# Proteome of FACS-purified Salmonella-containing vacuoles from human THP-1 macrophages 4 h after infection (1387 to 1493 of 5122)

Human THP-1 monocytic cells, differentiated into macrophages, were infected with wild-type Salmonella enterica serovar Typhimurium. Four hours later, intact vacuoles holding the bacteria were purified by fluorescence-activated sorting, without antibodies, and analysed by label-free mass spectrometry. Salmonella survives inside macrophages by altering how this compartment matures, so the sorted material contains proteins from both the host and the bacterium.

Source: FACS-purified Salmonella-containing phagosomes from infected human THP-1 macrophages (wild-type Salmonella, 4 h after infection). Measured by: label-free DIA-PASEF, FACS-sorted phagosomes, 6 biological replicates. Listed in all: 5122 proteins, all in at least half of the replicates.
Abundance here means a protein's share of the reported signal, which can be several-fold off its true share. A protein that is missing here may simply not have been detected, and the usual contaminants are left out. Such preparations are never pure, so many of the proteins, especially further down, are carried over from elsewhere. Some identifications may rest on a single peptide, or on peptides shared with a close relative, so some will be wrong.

• GALNT1, Polypeptide N-acetylgalactosaminyltransferase 1; 0.011%
• RDH13, Retinol dehydrogenase 13; 0.011%
• ecnB, Entericidin B from Salmonella enterica; 0.011%
• GATC, Glutamyl-tRNA(Gln) amidotransferase subunit C, mitochondrial; 0.011%
• H6PD, GDH/6PGL endoplasmic bifunctional protein; 0.011%
• MT-ND3, NADH-ubiquinone oxidoreductase chain 3; 0.011%
• FASTKD3, FAST kinase domain-containing protein 3, mitochondrial; 0.011%
• CORO1A, Coronin-1A; 0.01%
• MAN2B1, Lysosomal alpha-mannosidase; 0.01%
• CAMK2D, Calcium/calmodulin-dependent protein kinase type II subunit delta; 0.01%
• MRPL33, Large ribosomal subunit protein bL33m; 0.01%
• yajC, Sec translocon accessory complex subunit YajC from Salmonella enterica; 0.01%
• CERS6, Ceramide synthase 6; 0.01%
• rplI, Large ribosomal subunit protein bL9 from Salmonella enterica; 0.01%
• EMD, Emerin; 0.01%
• VPS16, Vacuolar protein sorting-associated protein 16 homolog; 0.01%
• APOD, Apolipoprotein D; 0.01%
• COX15, Heme A synthase COX15; 0.01%
• LRRC8C, Volume-regulated anion channel subunit LRRC8C; 0.01%
• ptsH, Phosphocarrier protein HPr from Salmonella enterica; 0.01%
• PRTN3, Myeloblastin; 0.01%
• clpX, ATP-dependent Clp protease ATP-binding subunit ClpX from Salmonella enterica; 0.01%
• SCGB1D2, Secretoglobin family 1D member 2; 0.01%
• PPIC, Peptidyl-prolyl cis-trans isomerase C; 0.01%
• TMEM140, Transmembrane protein 140; 0.01%
• FAR1, Fatty acyl-CoA reductase 1; 0.01%
• CTSZ, Cathepsin Z; 0.01%
• MT-ATP8, ATP synthase F(0) complex subunit 8; 0.01%
• PRKAR2A, cAMP-dependent protein kinase type II-alpha regulatory subunit; 0.01%
• ALG11, GDP-Man:Man(3)GlcNAc(2)-PP-Dol alpha-1,2-mannosyltransferase; 0.01%
• GGCT, Gamma-glutamylcyclotransferase; 0.01%
• DMAC2L, ATP synthase subunit s, mitochondrial; 0.01%
• ACTN1, Alpha-actinin-1; 0.01%
• MMAA, Methylmalonic aciduria type A protein, mitochondrial; 0.01%
• pykF, Pyruvate kinase from Salmonella enterica; 0.01%
• GK, Glycerol kinase; 0.01%
• SRP14, Signal recognition particle 14 kDa protein; 0.01%
• yaeH, UPF0325 protein YaeH from Salmonella enterica; 0.01%
• ARPC5L, Actin-related protein 2/3 complex subunit 5-like protein; 0.01%
• AKR1B1, Aldo-keto reductase family 1 member B1; 0.01%
• RTN4IP1, NAD(P)H oxidoreductase RTN4IP1, mitochondrial; 0.01%
• MFSD5, Molybdate-anion transporter; 0.01%
• RPS28, Small ribosomal subunit protein eS28; 0.01%
• RPS17, Small ribosomal subunit protein eS17; 0.01%
• TFB2M, Dimethyladenosine transferase 2, mitochondrial; 0.01%
• EEF2, Elongation factor 2; 0.01%
• TPD52L2, Tumor protein D54; 0.01%
• pflB, Formate acetyltransferase from Salmonella enterica; 0.01%
• ompW, Hypothetical outer membrane protein from Salmonella enterica; 0.01%
• NSUN4, 5-cytosine rRNA methyltransferase NSUN4; 0.01%
• RPS4Y1, Small ribosomal subunit protein eS4, Y isoform 1; 0.01%
• PYCR2, Pyrroline-5-carboxylate reductase 2; 0.01%
• LAMTOR4, Ragulator complex protein LAMTOR4; 0.01%
• entB, isochorismatase from Salmonella enterica; 0.01%
• GSDMA, Gasdermin-A; 0.01%
• MRPL57, Large ribosomal subunit protein mL63; 0.01%
• HLA-H, Putative HLA class I histocompatibility antigen, alpha chain H; 0.01%
• FBXL20, F-box/LRR-repeat protein 20; 0.01%
• GSR, Glutathione reductase, mitochondrial; 0.01%
• ygaU, Peptidoglycan-binding protein LysM from Salmonella enterica; 0.0099%
• MTRES1, Mitochondrial transcription rescue factor 1; 0.0099%
• COQ5, 2-methoxy-6-polyprenyl-1,4-benzoquinol methylase, mitochondrial; 0.0099%
• EEF1G, Elongation factor 1-gamma; 0.0099%
• ybdQ, Universal stress protein UspG from Salmonella enterica; 0.0099%
• TMED4, Transmembrane emp24 domain-containing protein 4; 0.0099%
• COPG1, Coatomer subunit gamma-1; 0.0099%
• CD74, HLA class II histocompatibility antigen gamma chain; 0.0099%
• SELENOT, Thioredoxin reductase-like selenoprotein T; 0.0099%
• SCFD1, Sec1 family domain-containing protein 1; 0.0098%
• SLC25A40, Mitochondrial glutathione transporter SLC25A40; 0.0098%
• QPCTL, Glutaminyl-peptide cyclotransferase-like protein; 0.0098%
• TCP1, T-complex protein 1 subunit alpha; 0.0098%
• fbaB, Class I fructose-bisphosphate aldolase from Salmonella enterica; 0.0098%
• MYL1, Myosin light chain 1/3, skeletal muscle isoform; 0.0098%
• grxB, Glutaredoxin 2 from Salmonella enterica; 0.0098%
• APOOL, MICOS complex subunit MIC27; 0.0098%
• DHX9, ATP-dependent RNA helicase A; 0.0097%
• hisD, Histidinol dehydrogenase from Salmonella enterica; 0.0097%
• RAN, GTP-binding nuclear protein Ran; 0.0097%
• glyA, Serine hydroxymethyltransferase from Salmonella enterica; 0.0097%
• G6PD, Glucose-6-phosphate 1-dehydrogenase; 0.0097%
• GLMP, Glycosylated lysosomal membrane protein; 0.0097%
• HSDL1, Inactive hydroxysteroid dehydrogenase-like protein 1; 0.0097%
• MEST, Mesoderm-specific transcript homolog protein; 0.0097%
• GUF1, Translation factor GUF1, mitochondrial; 0.0096%
• PLXNB2, Plexin-B2; 0.0096%
• SLC25A51, Mitochondrial nicotinamide adenine dinucleotide transporter SLC25A51; 0.0096%
• LGALS7, Galectin-7; 0.0096%
• ynaF, Universal stress protein UspF from Salmonella enterica; 0.0096%
• GNA11, Guanine nucleotide-binding protein subunit alpha-11; 0.0096%
• USP12, Ubiquitin carboxyl-terminal hydrolase 12; 0.0096%
• GPX7, Glutathione peroxidase 7; 0.0095%
• VMA21, Vacuolar ATPase assembly integral membrane protein VMA21; 0.0095%
• RETREG3, Reticulophagy regulator 3; 0.0095%
• osmC, OsmC family peroxiredoxin from Salmonella enterica; 0.0095%
• pps, Phosphoenolpyruvate synthase from Salmonella enterica; 0.0095%
• CIAO2A, Cytosolic iron-sulfur assembly component 2A; 0.0095%
• ST3GAL1, CMP-N-acetylneuraminate-beta-galactosamide-alpha-2,3-sialyltransferase 1; 0.0095%
• ATP6V1G1, V-type proton ATPase subunit G 1; 0.0095%
• SIGLEC1, Sialoadhesin; 0.0095%
• PCBP1, Poly(rC)-binding protein 1; 0.0094%
• GTPBP10, GTP-binding protein 10; 0.0094%
• OS9, Protein OS-9; 0.0094%
• rpl19, Large ribosomal subunit protein bL19 from Salmonella enterica; 0.0094%
• MFN2, Mitofusin-2; 0.0094%
• B3GALT6, Beta-1,3-galactosyltransferase 6; 0.0094%
• DPP7, Dipeptidyl peptidase 2; 0.0094%